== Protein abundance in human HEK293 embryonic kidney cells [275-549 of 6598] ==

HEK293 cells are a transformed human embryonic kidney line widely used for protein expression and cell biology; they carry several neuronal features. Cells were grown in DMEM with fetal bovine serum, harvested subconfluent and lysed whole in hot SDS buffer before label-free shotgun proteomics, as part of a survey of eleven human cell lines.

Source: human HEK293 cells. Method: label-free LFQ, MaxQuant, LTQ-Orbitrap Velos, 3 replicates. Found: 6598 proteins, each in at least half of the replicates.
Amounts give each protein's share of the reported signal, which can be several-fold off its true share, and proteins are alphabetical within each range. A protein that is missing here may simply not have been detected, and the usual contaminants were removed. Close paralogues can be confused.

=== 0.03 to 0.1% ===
gene,protein_id,protein_name
AASS,Q9UDR5,"Alpha-aminoadipic semialdehyde synthase, mitochondrial"
ABCD3,P28288,ATP-binding cassette sub-family D member 3
ABCE1,P61221,ATP-binding cassette sub-family E member 1
ABCF2,Q9UG63,ATP-binding cassette sub-family F member 2
ACTN1,P12814,Alpha-actinin-1
ACTR2,P61160,Actin-related protein 2
ADSL,P30566,Adenylosuccinate lyase
ADSS2,P30520,Adenylosuccinate synthetase isozyme 2
AGPS,O00116,"Alkyldihydroxyacetonephosphate synthase, peroxisomal"
AK1,P00568,Adenylate kinase isoenzyme 1
ANP32A,P39687,Acidic leucine-rich nuclear phosphoprotein 32 family member A
ANXA2/ANXA2P2,P07355,Annexin A2
AP3D1,O14617,AP-3 complex subunit delta-1
APRT,P07741,Adenine phosphoribosyltransferase
ARCN1,P48444,Coatomer subunit delta
ARHGDIA,P52565,Rho GDP-dissociation inhibitor 1
ATAD3A,Q9NVI7,ATPase family AAA domain-containing protein 3A
ATIC,P31939,Bifunctional purine biosynthesis protein ATIC
ATOX1,O00244,Copper transport protein ATOX1
ATP1A1,P05023,Sodium/potassium-transporting ATPase subunit alpha-1
BOP1,Q14137,Ribosome biogenesis protein BOP1
BSG,P35613,Basigin
CAD,P27708,Multifunctional protein CAD
CAP1,Q01518,Adenylyl cyclase-associated protein 1
CAPZB,P47756,F-actin-capping protein subunit beta
CBR1,P16152,Carbonyl reductase [NADPH] 1
CHORDC1,Q9UHD1,Cysteine and histidine-rich domain-containing protein 1
CKAP5,Q14008,Cytoskeleton-associated protein 5
CKMT1A,P12532,"Creatine kinase U-type, mitochondrial"
CLIC1,O00299,Chloride intracellular channel protein 1
CLIC4,Q9Y696,Chloride intracellular channel protein 4
COMT,P21964,Catechol O-methyltransferase
COPG1,Q9Y678,Coatomer subunit gamma-1
CPOX,P36551,"Oxygen-dependent coproporphyrinogen-III oxidase, mitochondrial"
CS,O75390,"Citrate synthase, mitochondrial"
CSNK2A1/CSNK2A3,P68400,Casein kinase II subunit alpha
CSNK2A2,P19784,Casein kinase II subunit alpha'
CSTF3,Q12996,Cleavage stimulation factor subunit 3
CTPS1,P17812,CTP synthase 1
CUL1,Q13616,Cullin-1
DARS1,P14868,"Aspartate--tRNA ligase, cytoplasmic"
DDX3X,O00571,ATP-dependent RNA helicase DDX3X
DEK,P35659,Protein DEK
DIAPH1,O60610,Protein diaphanous homolog 1
DIS3,Q9Y2L1,Exosome complex exonuclease RRP44
DKC1,O60832,H/ACA ribonucleoprotein complex subunit DKC1
DNAJA1,P31689,DnaJ homolog subfamily A member 1
DNAJC9,Q8WXX5,DnaJ homolog subfamily C member 9
DNMT1,P26358,DNA (cytosine-5)-methyltransferase 1
DSP,P15924,Desmoplakin
DSTN,P60981,Destrin
DYNC1I2,Q13409,Cytoplasmic dynein 1 intermediate chain 2
DYNC1LI1,Q9Y6G9,Cytoplasmic dynein 1 light intermediate chain 1
ECHS1,P30084,"Enoyl-CoA hydratase, mitochondrial"
EDC4,Q6P2E9,Enhancer of mRNA-decapping protein 4
EEF1A2,Q05639,Elongation factor 1-alpha 2
EEF1B2,P24534,Elongation factor 1-beta
EIF2S1,P05198,Eukaryotic translation initiation factor 2 subunit 1
EIF3D,O15371,Eukaryotic translation initiation factor 3 subunit D
EIF3F,O00303,Eukaryotic translation initiation factor 3 subunit F
EIF3L,Q9Y262,Eukaryotic translation initiation factor 3 subunit L
EIF4A3,P38919,Eukaryotic initiation factor 4A-III
EIF5B,O60841,Eukaryotic translation initiation factor 5B
EMG1,Q92979,Ribosomal RNA small subunit methyltransferase NEP1
EPPK1,P58107,Epiplakin
ERH,P84090,Enhancer of rudimentary homolog
ERO1A,Q96HE7,ERO1-like protein alpha
ESYT1,Q9BSJ8,Extended synaptotagmin-1
ETFA,P13804,"Electron transfer flavoprotein subunit alpha, mitochondrial"
EZR,P15311,Ezrin
FABP5,Q01469,Fatty acid-binding protein 5
FEN1,P39748,Flap endonuclease 1
GDI1,P31150,Rab GDP dissociation inhibitor alpha
GLUD1,P00367,"Glutamate dehydrogenase 1, mitochondrial"
GNAI2,P04899,Guanine nucleotide-binding protein G(i) subunit alpha-2
GOT1,P17174,"Aspartate aminotransferase, cytoplasmic"
GOT2,P00505,"Aspartate aminotransferase, mitochondrial"
GRPEL1,Q9HAV7,"GrpE protein homolog 1, mitochondrial"
GSTO1,P78417,Glutathione S-transferase omega-1
GSTP1,P09211,Glutathione S-transferase P
GTF2I,P78347,General transcription factor II-I
GTPBP4,Q9BZE4,GTP-binding protein 4
H3C15/H3-4/H3-5,Q71DI3,Histone H3.2
HADH,Q16836,"Hydroxyacyl-coenzyme A dehydrogenase, mitochondrial"
HAT1,O14929,Histone acetyltransferase type B catalytic subunit
HDAC1,Q13547,Histone deacetylase 1
HDAC2,Q92769,Histone deacetylase 2
HDLBP,Q00341,Vigilin
HINT1,P49773,Adenosine 5'-monophosphoramidase HINT1
HK1,P19367,Hexokinase-1
HNRNPDL,O14979,Heterogeneous nuclear ribonucleoprotein D-like
HNRNPH2,P55795,Heterogeneous nuclear ribonucleoprotein H2
HPRT1,P00492,Hypoxanthine-guanine phosphoribosyltransferase
HSPA4L,O95757,Heat shock 70 kDa protein 4L
HUWE1,Q7Z6Z7,E3 ubiquitin-protein ligase HUWE1
HYOU1,Q9Y4L1,Hypoxia up-regulated protein 1
IARS2,Q9NSE4,"Isoleucine--tRNA ligase, mitochondrial"
IDE,P14735,Insulin-degrading enzyme
IDH3B,O43837,"Isocitrate dehydrogenase [NAD] subunit beta, mitochondrial"
IGF2BP1,Q9NZI8,Insulin-like growth factor 2 mRNA-binding protein 1
ILF2,Q12905,Interleukin enhancer-binding factor 2
IMMT,Q16891,MICOS complex subunit MIC60
IPO9,Q96P70,Importin-9
KARS1,Q15046,Lysine--tRNA ligase
KHDRBS1,Q07666,"KH domain-containing, RNA-binding, signal transduction-associated protein 1"
KIF5B,P33176,Kinesin-1 heavy chain
KPNA4,O00629,Importin subunit alpha-3
LAP3,P28838,Cytosol aminopeptidase
LARP1,Q6PKG0,La-related protein 1
LCP1,P13796,Plastin-2
LMAN1,P49257,Protein ERGIC-53
LRRC59,Q96AG4,Leucine-rich repeat-containing protein 59
MAP1B,P46821,Microtubule-associated protein 1B
MAP2K2,P36507,Dual specificity mitogen-activated protein kinase kinase 2
MARS1,P56192,"Methionine--tRNA ligase, cytoplasmic"
MCM3,P25205,DNA replication licensing factor MCM3
MCM5,P33992,DNA replication licensing factor MCM5
MCM7,P33993,DNA replication licensing factor MCM7
MCTS1,Q9ULC4,Malignant T-cell-amplified sequence 1
MDH1,P40925,"Malate dehydrogenase, cytoplasmic"
MDN1,Q9NU22,Midasin
MKI67,P46013,Proliferation marker protein Ki-67
MRTO4,Q9UKD2,mRNA turnover protein 4 homolog
MSH2,P43246,DNA mismatch repair protein Msh2
MSH6,P52701,DNA mismatch repair protein Msh6
MSN,P26038,Moesin
MTPN,P58546,Myotrophin
MYO6,Q9UM54,Unconventional myosin-VI
NAA10,P41227,N-alpha-acetyltransferase 10
NAA15,Q9BXJ9,"N-alpha-acetyltransferase 15, NatA auxiliary subunit"
NAMPT,P43490,Nicotinamide phosphoribosyltransferase
NARS1,O43776,"Asparagine--tRNA ligase, cytoplasmic"
NCBP1,Q09161,Nuclear cap-binding protein subunit 1
NDUFA4,O00483,Cytochrome c oxidase subunit NDUFA4
NDUFA9,Q16795,"NADH dehydrogenase [ubiquinone] 1 alpha subcomplex subunit 9, mitochondrial"
NDUFAB1,O14561,"Acyl carrier protein, mitochondrial"
NOC2L,Q9Y3T9,Nucleolar complex protein 2 homolog
NOP56,O00567,Nucleolar protein 56
NRDC,O43847,Nardilysin
NSF,P46459,Vesicle-fusing ATPase
NSUN2,Q08J23,RNA cytosine C(5)-methyltransferase NSUN2
NUDC,Q9Y266,Nuclear migration protein nudC
NUP155,O75694,Nuclear pore complex protein Nup155
NUP205,Q92621,Nuclear pore complex protein Nup205
NUP98,P52948,Nuclear pore complex protein Nup98-Nup96
NUTF2,P61970,Nuclear transport factor 2
OAT,P04181,"Ornithine aminotransferase, mitochondrial"
OTUB1,Q96FW1,Ubiquitin thioesterase OTUB1
PABPC4,Q13310,Polyadenylate-binding protein 4
PAK2,Q13177,Serine/threonine-protein kinase PAK 2
PARK7,Q99497,Parkinson disease protein 7
PCBP1,Q15365,Poly(rC)-binding protein 1
PCBP2,Q15366,Poly(rC)-binding protein 2
PCNA,P12004,Proliferating cell nuclear antigen
PDCD11,Q14690,Protein RRP5 homolog
PDIA6,Q15084,Protein disulfide-isomerase A6
PFAS,O15067,Phosphoribosylformylglycinamidine synthase
PFN1,P07737,Profilin-1
PGM1,P36871,Phosphoglucomutase-1
PGM2,Q96G03,Phosphopentomutase
PHB2,Q99623,Prohibitin-2
PHGDH,O43175,D-3-phosphoglycerate dehydrogenase
PIN4,Q9Y237,Peptidyl-prolyl cis-trans isomerase NIMA-interacting 4
PLEC,Q15149,Plectin
PLRG1,O43660,Pleiotropic regulator 1
PPIB,P23284,Peptidyl-prolyl cis-trans isomerase B
PPM1G,O15355,Protein phosphatase 1G
PPP1R7,Q15435,Protein phosphatase 1 regulatory subunit 7
PPP2CB,P62714,Serine/threonine-protein phosphatase 2A catalytic subunit beta isoform
PPP2R2A,P63151,Serine/threonine-protein phosphatase 2A 55 kDa regulatory subunit B alpha isoform
PPP5C,P53041,Serine/threonine-protein phosphatase 5
PRDX4,Q13162,Peroxiredoxin-4
PREP,P48147,Prolyl endopeptidase
PRMT1,Q99873,Protein arginine N-methyltransferase 1
PRPF19,Q9UMS4,Pre-mRNA-processing factor 19
PSAP,P07602,Prosaposin
PSAT1,Q9Y617,Phosphoserine aminotransferase
PSMA1,P25786,Proteasome subunit alpha type-1
PSMA5,P28066,Proteasome subunit alpha type-5
PSMB4,P28070,Proteasome subunit beta type-4
PSMC3,P17980,26S proteasome regulatory subunit 6A
PSMC4,P43686,26S proteasome regulatory subunit 6B
PSMC5,P62195,26S proteasome regulatory subunit 8
PSMD11,O00231,26S proteasome non-ATPase regulatory subunit 11
PSMD14,O00487,26S proteasome non-ATPase regulatory subunit 14
PSMD6,Q15008,26S proteasome non-ATPase regulatory subunit 6
PSME1,Q06323,Proteasome activator complex subunit 1
PSPC1,Q8WXF1,Paraspeckle component 1
PUF60,Q9UHX1,Poly(U)-binding-splicing factor PUF60
PYGB,P11216,"Glycogen phosphorylase, brain form"
QARS1,P47897,Glutamine--tRNA ligase
RAB14,P61106,Ras-related protein Rab-14
RAB1A,P62820,Ras-related protein Rab-1A
RAD23B,P54727,UV excision repair protein RAD23 homolog B
RANBP1,P43487,Ran-specific GTPase-activating protein
RAP1B/RAP1BL,P61224,Ras-related protein Rap-1b
RBM14,Q96PK6,RNA-binding protein 14
RBM8A,Q9Y5S9,RNA-binding protein 8A
RCC2,Q9P258,Protein RCC2
RECQL,P46063,ATP-dependent DNA helicase Q1
RNPEP,A6NKB8,Putative uncharacterized protein RNPEP
RP11-422P24.3-002,Q5T4L4,Putative uncharacterized protein RPS27
RPA1,P27694,Replication protein A 70 kDa DNA-binding subunit
RPA3,P35244,Replication protein A 14 kDa subunit
RPL17,P18621,Large ribosomal subunit protein uL22
RPL19,P84098,Large ribosomal subunit protein eL19
RPL24,P83731,Large ribosomal subunit protein eL24
RPL26,P61254,Large ribosomal subunit protein uL24
RPL38,P63173,Large ribosomal subunit protein eL38
RPL7,P18124,Large ribosomal subunit protein uL30
RPL7A,P62424,Large ribosomal subunit protein eL8
RPL9,P32969,Large ribosomal subunit protein uL6
RPN2,P04844,Dolichyl-diphosphooligosaccharide--protein glycosyltransferase subunit 2
RPS12,P25398,Small ribosomal subunit protein eS12
RPS15,P62841,Small ribosomal subunit protein uS19
RPS19,P39019,Small ribosomal subunit protein eS19
RPS7,P62081,Small ribosomal subunit protein eS7
RRM1,P23921,Ribonucleoside-diphosphate reductase large subunit
RTRAF,Q9Y224,"RNA transcription, translation and transport factor protein"
RUVBL1,Q9Y265,RuvB-like 1
RUVBL2,Q9Y230,RuvB-like 2
SAFB,Q15424,Scaffold attachment factor B1
SARS1,P49591,"Serine--tRNA ligase, cytoplasmic"
SDHA,P31040,"Succinate dehydrogenase [ubiquinone] flavoprotein subunit, mitochondrial"
SEPTIN2,Q15019,Septin-2
SEPTIN7,Q16181,Septin-7
SF3A1,Q15459,Splicing factor 3A subunit 1
SLC25A3,Q00325,Solute carrier family 25 member 3
SLC25A6,P12236,ADP/ATP translocase 3
SMC1A,Q14683,Structural maintenance of chromosomes protein 1A
SOD1,P00441,Superoxide dismutase [Cu-Zn]
SRM,P19623,Spermidine synthase
SRP72,O76094,Signal recognition particle subunit SRP72
SRRT,Q9BXP5,Serrate RNA effector molecule homolog
SSRP1,Q08945,FACT complex subunit SSRP1
ST13/ST13P5/ST13P4,P50502,Hsc70-interacting protein
STAG2,Q8N3U4,Cohesin subunit SA-2
STOML2,Q9UJZ1,"Stomatin-like protein 2, mitochondrial"
STT3A,P46977,Dolichyl-diphosphooligosaccharide--protein glycosyltransferase subunit STT3A
SUB1,P53999,Activated RNA polymerase II transcriptional coactivator p15
SUPT16H,Q9Y5B9,FACT complex subunit SPT16
TBCA,O75347,Tubulin-specific chaperone A
TBCE,Q15813,Tubulin-specific chaperone E
TCERG1,O14776,Transcription elongation regulator 1
THRAP3,Q9Y2W1,Thyroid hormone receptor-associated protein 3
TOMM40,O96008,Mitochondrial import receptor subunit TOM40 homolog
TOP1,P11387,DNA topoisomerase 1
TOP2B,Q02880,DNA topoisomerase 2-beta
TPR,P12270,Nucleoprotein TPR
TRMT10C,Q7L0Y3,tRNA methyltransferase 10 homolog C
TUBB8/TUBB8B,Q3ZCM7,Tubulin beta-8 chain
TXN,P10599,Thioredoxin
TXNDC5,Q8NBS9,Thioredoxin domain-containing protein 5
UBAP2L,Q14157,Ubiquitin-associated protein 2-like
UBE2N/UBE2NL,P61088,Ubiquitin-conjugating enzyme E2 N
UBE2V1,Q13404,Ubiquitin-conjugating enzyme E2 variant 1
UBTF,P17480,Nucleolar transcription factor 1
UCHL1,P09936,Ubiquitin carboxyl-terminal hydrolase isozyme L1
UGGT1,Q9NYU2,UDP-glucose:glycoprotein glucosyltransferase 1
UHRF1,Q96T88,E3 ubiquitin-protein ligase UHRF1
UPF1,Q92900,Regulator of nonsense transcripts 1
USP14,P54578,Ubiquitin carboxyl-terminal hydrolase 14
USP5,P45974,Ubiquitin carboxyl-terminal hydrolase 5
USP7,Q93009,Ubiquitin carboxyl-terminal hydrolase 7
USP9X,Q93008,Ubiquitin carboxyl-terminal hydrolase 9X
VARS1,P26640,Valine--tRNA ligase
VDAC1,P21796,Non-selective voltage-gated ion channel VDAC1
VDAC2,P45880,Non-selective voltage-gated ion channel VDAC2
VRK1,Q99986,Serine/threonine-protein kinase VRK1
WDR12,Q9GZL7,Ribosome biogenesis protein WDR12
XPO5,Q9HAV4,Exportin-5
YWHAB,P31946,14-3-3 protein beta/alpha
ZC3HAV1,Q7Z2W4,Zinc finger CCCH-type antiviral protein 1
ZNF143,P52747,Zinc finger protein 143
ZNF326,Q5BKZ1,DBIRD complex subunit ZNF326